snap23.1 (Synaptosomal-associated protein) in Danio rerio [Q7ZVE4]

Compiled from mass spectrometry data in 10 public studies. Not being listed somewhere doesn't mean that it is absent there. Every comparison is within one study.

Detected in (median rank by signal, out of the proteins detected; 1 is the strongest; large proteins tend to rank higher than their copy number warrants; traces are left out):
* larval trunk: #1000 of 5700 (1 study)
* embryo: #780 of 2700 (2 studies, 530 to 1000)
* PAC2 cells: #1300 of 6400 (1 study)
* heart atrium: #520 of 830 (1 study)
* endothelial cells: #880 of 2000 (1 study)
* atrium: #1600 of 5300 (1 study)
* ventricle: #1800 of 5000 (1 study)
* sperm: #1800 of 4700 (1 study)
* liver: #2200 of 5200 (1 study)

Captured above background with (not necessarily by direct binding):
* AHA-labeled (4 mM, 48 h) vs unlabeled control [BONCAT (DBCO-agarose click) pull-downs from whole zebrafish larvae]: 3.4-fold (n=3)